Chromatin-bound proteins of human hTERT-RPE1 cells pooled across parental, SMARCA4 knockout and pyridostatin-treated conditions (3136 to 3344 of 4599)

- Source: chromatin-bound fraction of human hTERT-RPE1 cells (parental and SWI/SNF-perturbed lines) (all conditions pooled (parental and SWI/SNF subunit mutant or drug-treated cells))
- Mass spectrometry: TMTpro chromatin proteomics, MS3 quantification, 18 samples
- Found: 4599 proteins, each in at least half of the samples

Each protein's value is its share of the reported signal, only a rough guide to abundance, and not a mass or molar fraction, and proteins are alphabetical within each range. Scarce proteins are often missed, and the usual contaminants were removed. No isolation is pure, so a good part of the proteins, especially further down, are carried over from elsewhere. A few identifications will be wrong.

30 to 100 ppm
- ABHD10 Palmitoyl-protein thioesterase ABHD10, mitochondrial [usual location: mitochondrion]
- ADK Adenosine kinase [usual location: nucleus and cytoplasm]
- AKAP9 A-kinase anchor protein 9 [usual location: Golgi and cytoplasm]
- ALDH3B1 Aldehyde dehydrogenase family 3 member B1 [usual location: cell membrane]
- ANAPC1 Anaphase-promoting complex subunit 1
- ARFGAP2 ADP-ribosylation factor GTPase-activating protein 2 [usual location: cytoplasm and Golgi]
- ARGLU1 Arginine and glutamate-rich protein 1 [usual location: nucleus and chromosome]
- ARL2 ADP-ribosylation factor-like protein 2 [usual location: mitochondrion and cytoplasm]
- ATF2 Cyclic AMP-dependent transcription factor ATF-2 [usual location: nucleus and cytoplasm]
- ATP6V1F V-type proton ATPase subunit F [usual location: cytoplasmic vesicle and secretory vesicle]
- BAG3 BAG family molecular chaperone regulator 3 [usual location: nucleus and cytoplasm]
- BEND7 BEN domain-containing protein 7
- BRWD3 Bromodomain and WD repeat-containing protein 3
- C11orf68 UPF0696 protein C11orf68
- C15orf40 UPF0235 protein C15orf40
- CD9 CD9 antigen [usual location: cell membrane and membrane]
- CDCA3 Cell division cycle-associated protein 3 [usual location: cytoplasm and cytosol]
- CDK8 Cyclin-dependent kinase 8 [usual location: nucleus]
- CDKN2AIP CDKN2A-interacting protein [usual location: nucleus and nucleoplasm]
- CEP152 Centrosomal protein of 152 kDa [usual location: cytoplasm and cytoskeleton]
- CEP57 Centrosomal protein of 57 kDa [usual location: nucleus and cytoplasm]
- CEP63 Centrosomal protein of 63 kDa [usual location: cytoplasm and cytoskeleton]
- CEP78 Centrosomal protein of 78 kDa [usual location: cytoplasm and cytoskeleton]
- CEP89 Centrosomal protein of 89 kDa [usual location: cytoplasm and cytosol]
- CHCHD1 Small ribosomal subunit protein mS37 [usual location: mitochondrion and nucleus]
- CHMP2B Charged multivesicular body protein 2b [usual location: cytoplasm and cytosol]
- CHORDC1 Cysteine and histidine-rich domain-containing protein 1
- CHPF Chondroitin sulfate synthase 2 [usual location: Golgi and cytoplasm]
- CHTF18 Chromosome transmission fidelity protein 18 homolog [usual location: nucleus]
- CIAO1 Probable cytosolic iron-sulfur protein assembly protein CIAO1 [usual location: cytoplasm]
- CISD2 CDGSH iron-sulfur domain-containing protein 2 [usual location: endoplasmic reticulum and mitochondrion]
- CLASRP CLK4-associating serine/arginine rich protein [usual location: nucleus]
- COPE Coatomer subunit epsilon [usual location: cytoplasm and Golgi]
- COPS6 COP9 signalosome complex subunit 6 [usual location: nucleus and cytoplasm]
- CREBBP CREB-binding protein [usual location: cytoplasm and nucleus]
- CSRP1 Cysteine and glycine-rich protein 1 [usual location: nucleus]
- CUTA Protein CutA
- CWC27 Spliceosome-associated protein CWC27 homolog [usual location: nucleus]
- DAD1 Dolichyl-diphosphooligosaccharide--protein glycosyltransferase subunit DAD1 [usual location: endoplasmic reticulum]
- DAGLB Diacylglycerol lipase-beta [usual location: cell membrane]
- DHFR Dihydrofolate reductase [usual location: mitochondrion and cytoplasm]
- DLC1 Rho GTPase-activating protein 7 [usual location: cytoplasm and cell junction]
- DOCK1 Dedicator of cytokinesis protein 1 [usual location: cytoplasm and membrane]
- DPM1 Dolichol-phosphate mannosyltransferase subunit 1 [usual location: endoplasmic reticulum]
- DYNLT1 Dynein light chain Tctex-type 1 [usual location: Golgi and cytoplasm]
- EEF1E1 Eukaryotic translation elongation factor 1 epsilon-1 [usual location: cytoplasm and cytosol]
- ELP1 Elongator complex protein 1 [usual location: cytoplasm and nucleus]
- EMC10 ER membrane protein complex subunit 10 [usual location: endoplasmic reticulum and secreted]
- ENTPD4 Ectonucleoside triphosphate diphosphohydrolase 4 [usual location: cytoplasmic vesicle and autophagosome membrane]
- EXOC8 Exocyst complex component 8 [usual location: cytoplasm and perinuclear region]
- EXOG Nuclease EXOG, mitochondrial [usual location: mitochondrion]
- FAF2 FAS-associated factor 2 [usual location: cytoplasm and lipid droplet]
- FAM107B Protein FAM107B
- FAM162A Protein FAM162A [usual location: mitochondrion]
- FBXL6 F-box/LRR-repeat protein 6
- FMNL2 Formin-like protein 2 [usual location: cytoplasm]
- GAK Cyclin-G-associated kinase [usual location: cytoplasm and perinuclear region]
- GALNT4 Polypeptide N-acetylgalactosaminyltransferase 4 [usual location: Golgi]
- GBP1 Guanylate-binding protein 1 [usual location: cytoplasmic vesicle membrane and Golgi]
- GCLM Glutamate--cysteine ligase regulatory subunit
- GIT1 ARF GTPase-activating protein GIT1 [usual location: cytoplasm and synapse]
- GLS Glutaminase kidney isoform, mitochondrial [usual location: mitochondrion and cytoplasm]
- GOPC Golgi-associated PDZ and coiled-coil motif-containing protein [usual location: cytoplasm and Golgi]
- GPR108 Protein GPR108 [usual location: Golgi]
- GRHPR Glyoxylate reductase/hydroxypyruvate reductase
- GTF2F2 General transcription factor IIF subunit 2 [usual location: nucleus]
- GTF3C5 General transcription factor 3C polypeptide 5 [usual location: nucleus]
- H1-3 Histone H1.3 [usual location: nucleus and chromosome]
- HERC4 Probable E3 ubiquitin-protein ligase HERC4 [usual location: cytoplasm and cytosol]
- HEXIM1 Protein HEXIM1 [usual location: nucleus and cytoplasm]
- HMBOX1 Homeobox-containing protein 1 [usual location: nucleus and cytoplasm]
- HMOX2 Heme oxygenase 2 [usual location: microsome membrane and endoplasmic reticulum]
- IDH3A Isocitrate dehydrogenase [NAD] subunit alpha, mitochondrial [usual location: mitochondrion]
- ITGA5 Integrin alpha-5 [usual location: cell membrane and cell junction]
- JADE2 E3 ubiquitin-protein ligase Jade-2
- JAM3 Junctional adhesion molecule C [usual location: cell membrane and cell junction]
- JPT2 Jupiter microtubule associated homolog 2 [usual location: cytoplasm and nucleus]
- LIG1 DNA ligase 1 [usual location: nucleus]
- LIN7C Protein lin-7 homolog C [usual location: cell membrane and basolateral cell membrane]
- LSM12 Protein LSM12 [usual location: cytoplasm]
- MAD2L1BP MAD2L1-binding protein [usual location: nucleus and cytoplasm]
- MAGI1 Membrane-associated guanylate kinase, WW and PDZ domain-containing protein 1 [usual location: cell junction and tight junction]
- MAX Protein max [usual location: nucleus and cell projection]
- MCMBP Mini-chromosome maintenance complex-binding protein [usual location: nucleus]
- MCRIP1 Mapk-regulated corepressor-interacting protein 1 [usual location: nucleus and cytoplasm]
- MCTS1 Malignant T-cell-amplified sequence 1 [usual location: cytoplasm]
- MCUR1 Mitochondrial calcium uniporter regulator 1 [usual location: mitochondrion]
- MLH1 DNA mismatch repair protein Mlh1 [usual location: nucleus and chromosome]
- MOXD1 DBH-like monooxygenase protein 1 [usual location: endoplasmic reticulum]
- MRPL14 Large ribosomal subunit protein uL14m [usual location: mitochondrion]
- MRPL48 Large ribosomal subunit protein mL48 [usual location: mitochondrion]
- MRPS25 Small ribosomal subunit protein mS25 [usual location: mitochondrion]
- MVK Mevalonate kinase [usual location: cytoplasm and peroxisome]
- NCAPH2 Condensin-2 complex subunit H2 [usual location: nucleus and chromosome]
- NCS1 Neuronal calcium sensor 1 [usual location: Golgi and postsynaptic density]
- NDUFAF7 Protein arginine methyltransferase NDUFAF7, mitochondrial [usual location: mitochondrion]
- NDUFB8 NADH dehydrogenase [ubiquinone] 1 beta subcomplex subunit 8, mitochondrial [usual location: mitochondrion]
- NECAP2 Adaptin ear-binding coat-associated protein 2 [usual location: cytoplasmic vesicle and clathrin-coated vesicle membrane]
- NELFB Negative elongation factor B [usual location: nucleus]
- NFIB Nuclear factor 1 B-type [usual location: nucleus]
- NGLY1 Peptide-N(4)-(N-acetyl-beta-glucosaminyl)asparagine amidase [usual location: cytoplasm]
- NMT2 Glycylpeptide N-tetradecanoyltransferase 2 [usual location: cytoplasm and membrane]
- NOSIP Nitric oxide synthase-interacting protein [usual location: cytoplasm and nucleus]
- NRM Nurim [usual location: nucleus]
- NSFL1C NSFL1 cofactor p47 [usual location: nucleus and Golgi]
- PDE1C Dual specificity calcium/calmodulin-dependent 3',5'-cyclic nucleotide phosphodiesterase 1C [usual location: lysosome]
- PECR Peroxisomal trans-2-enoyl-CoA reductase [usual location: peroxisome]
- PFDN2 Prefoldin subunit 2 [usual location: nucleus and cytoplasm]
- PFDN6 Prefoldin subunit 6
- PIK3C3 Phosphatidylinositol 3-kinase catalytic subunit type 3 [usual location: midbody and late endosome]
- PINX1 PIN2/TERF1-interacting telomerase inhibitor 1 [usual location: nucleus and nucleolus]
- PKN2 Serine/threonine-protein kinase N2 [usual location: cytoplasm and nucleus]
- PLAA Phospholipase A-2-activating protein [usual location: nucleus and cytoplasm]
- POLA1 DNA polymerase alpha catalytic subunit [usual location: nucleus and cytoplasm]
- POLE2 DNA polymerase epsilon subunit 2 [usual location: nucleus]
- POLR1C DNA-directed RNA polymerases I and III subunit RPAC1 [usual location: nucleus and nucleolus]
- POLR3A DNA-directed RNA polymerase III subunit RPC1 [usual location: nucleus and cytoplasm]
- POMT1 Protein O-mannosyl-transferase 1 [usual location: endoplasmic reticulum]
- POP5 Ribonuclease P/MRP protein subunit POP5 [usual location: nucleus and nucleolus]
- PORCN Protein-serine O-palmitoleoyltransferase porcupine [usual location: endoplasmic reticulum]
- PPP6C Serine/threonine-protein phosphatase 6 catalytic subunit [usual location: mitochondrion and cytoplasm]
- PRDM10 PR domain zinc finger protein 10 [usual location: nucleus]
- PRKCI Protein kinase C iota type [usual location: cytoplasm and membrane]
- PSAP Prosaposin [usual location: lysosome and secreted]
- PSMB6 Proteasome subunit beta type-6 [usual location: cytoplasm and nucleus]
- PTPN23 Tyrosine-protein phosphatase non-receptor type 23 [usual location: nucleus and cytoplasm]
- PTPRF Receptor-type tyrosine-protein phosphatase F [usual location: membrane]
- PTPRK Receptor-type tyrosine-protein phosphatase kappa [usual location: cell junction and adherens junction]
- PVR Poliovirus receptor [usual location: cell membrane and secreted]
- PYGB Glycogen phosphorylase, brain form
- QSER1 Glutamine and serine-rich protein 1 [usual location: chromosome]
- RAB13 Ras-related protein Rab-13 [usual location: cell membrane and cytoplasmic vesicle membrane]
- RAVER1 Ribonucleoprotein PTB-binding 1 [usual location: nucleus and cytoplasm]
- RB1CC1 RB1-inducible coiled-coil protein 1 [usual location: nucleus and cytoplasm]
- RBM3 RNA-binding protein 3 [usual location: nucleus and cytoplasm]
- RBPMS RNA-binding protein with multiple splicing [usual location: nucleus and cytoplasm]
- RDH14 Retinol dehydrogenase 14
- RER1 Protein RER1 [usual location: Golgi]
- RFX7 DNA-binding protein RFX7 [usual location: nucleus]
- RNF2 E3 ubiquitin-protein ligase RING2 [usual location: nucleus and cytoplasm]
- RNF20 E3 ubiquitin-protein ligase BRE1A [usual location: nucleus]
- RNF214 RING finger protein 214
- RNH1 Ribonuclease inhibitor [usual location: cytoplasm and nucleus]
- RPL22L1 Ribosomal protein eL22-like
- RPL35A Large ribosomal subunit protein eL33 [usual location: cytoplasm]
- SBNO1 Protein strawberry notch homolog 1 [usual location: nucleus]
- SCAMP3 Secretory carrier-associated membrane protein 3 [usual location: membrane]
- SCFD2 Sec1 family domain-containing protein 2
- SEC23IP SEC23-interacting protein [usual location: cytoplasmic vesicle and copii-coated vesicle membrane]
- SKIC3 Superkiller complex protein 3 [usual location: cytoplasm and nucleus]
- SLC25A29 Mitochondrial basic amino acids transporter [usual location: mitochondrion]
- SLC30A7 Zinc transporter 7 [usual location: Golgi and cytoplasmic vesicle]
- SLC30A9 Proton-coupled zinc antiporter SLC30A9, mitochondrial [usual location: mitochondrion and nucleus]
- SNRNP48 U11/U12 small nuclear ribonucleoprotein 48 kDa protein [usual location: nucleus]
- SNX6 Sorting nexin-6 [usual location: early endosome and early endosome membrane]
- SPAG7 Sperm-associated antigen 7 [usual location: nucleus]
- SPOCK1 Testican-1 [usual location: secreted and extracellular space]
- SPOPL Speckle-type POZ protein-like [usual location: nucleus]
- SPTBN2 Spectrin beta chain, non-erythrocytic 2 [usual location: cytoplasm and cytoskeleton]
- SRGAP1 SLIT-ROBO Rho GTPase-activating protein 1
- SRI Sorcin [usual location: cytoplasm and sarcoplasmic reticulum membrane]
- SSH1 Protein phosphatase Slingshot homolog 1 [usual location: cytoplasm and cytoskeleton]
- STAT2 Signal transducer and activator of transcription 2 [usual location: cytoplasm and nucleus]
- STC2 Stanniocalcin-2 [usual location: secreted]
- TADA1 Transcriptional adapter 1 [usual location: nucleus]
- TBCE Tubulin-specific chaperone E [usual location: cytoplasm and cytoskeleton]
- TBRG4 FAST kinase domain-containing protein 4 [usual location: mitochondrion]
- TFE3 Transcription factor E3 [usual location: cytoplasm and cytosol]
- TMEM109 Voltage-gated monoatomic cation channel TMEM109 [usual location: nucleus and endoplasmic reticulum]
- TMEM126B Complex I assembly factor TMEM126B, mitochondrial [usual location: mitochondrion]
- TMEM230 Transmembrane protein 230 [usual location: membrane and Golgi]
- TMEM237 Transmembrane protein 237 [usual location: membrane and cell projection]
- TNFRSF10B Tumor necrosis factor receptor superfamily member 10B [usual location: membrane]
- TNS1 Tensin-1 [usual location: cell surface and cell junction]
- TOMM5 Mitochondrial import receptor subunit TOM5 homolog [usual location: mitochondrion]
- TOR4A Torsin-4A [usual location: membrane]
- TPCN1 Two pore channel protein 1 [usual location: lysosome and endosome membrane]
- TPM2 Tropomyosin beta chain [usual location: cytoplasm and cytoskeleton]
- TRIM33 E3 ubiquitin-protein ligase TRIM33 [usual location: nucleus]
- TRIM41 E3 ubiquitin-protein ligase TRIM41 [usual location: cytoplasm and nucleus]
- TRUB1 Pseudouridylate synthase TRUB1 [usual location: nucleus and cytoplasm]
- TUBA1A Tubulin alpha-1A chain [usual location: cytoplasm and cytoskeleton]
- TXNDC5 Thioredoxin domain-containing protein 5 [usual location: endoplasmic reticulum]
- UBE2G2 Ubiquitin-conjugating enzyme E2 G2 [usual location: endoplasmic reticulum and lipid droplet]
- UPF2 Regulator of nonsense transcripts 2 [usual location: cytoplasm and perinuclear region]
- UQCC1 Ubiquinol-cytochrome c reductase complex assembly factor 1 [usual location: mitochondrion and cytoplasmic vesicle]
- UQCRH Cytochrome b-c1 complex subunit 6, mitochondrial [usual location: mitochondrion]
- USF2 Upstream stimulatory factor 2 [usual location: nucleus]
- USO1 General vesicular transport factor p115 [usual location: cytoplasm and cytosol]
- USP42 Ubiquitin carboxyl-terminal hydrolase 42
- VAMP7 Vesicle-associated membrane protein 7 [usual location: cytoplasmic vesicle and secretory vesicle membrane]
- VBP1 Prefoldin subunit 3 [usual location: cytoplasm and nucleus]
- VCAN Versican core protein [usual location: secreted and extracellular space]
- VIPAS39 Spermatogenesis-defective protein 39 homolog [usual location: cytoplasm and cytoplasmic vesicle]
- WBP4 WW domain-binding protein 4 [usual location: nucleus]
- WDR26 WD repeat-containing protein 26 [usual location: cytoplasm and nucleus]
- WDR70 WD repeat-containing protein 70
- WNK1 Serine/threonine-protein kinase WNK1 [usual location: cytoplasm and nucleus]
- YJU2 Splicing factor YJU2 [usual location: nucleus]
- YJU2B Probable splicing factor YJU2B [usual location: nucleus]
- YKT6 Synaptobrevin homolog YKT6 [usual location: cytoplasm and cytosol]
- ZBTB33 Transcriptional regulator Kaiso [usual location: nucleus and cytoplasm]
- ZDHHC17 Palmitoyltransferase ZDHHC17 [usual location: Golgi and cytoplasmic vesicle membrane]
- ZEB2 Zinc finger E-box-binding homeobox 2 [usual location: nucleus and chromosome]
- ZMAT3 Zinc finger matrin-type protein 3 [usual location: nucleus and nucleolus]
- ZNF444 Zinc finger protein 444 [usual location: nucleus]
- ZNF579 Zinc finger protein 579 [usual location: nucleus]
- ZNHIT6 Box C/D snoRNA protein 1
- ZRANB2 Zinc finger Ran-binding domain-containing protein 2 [usual location: nucleus]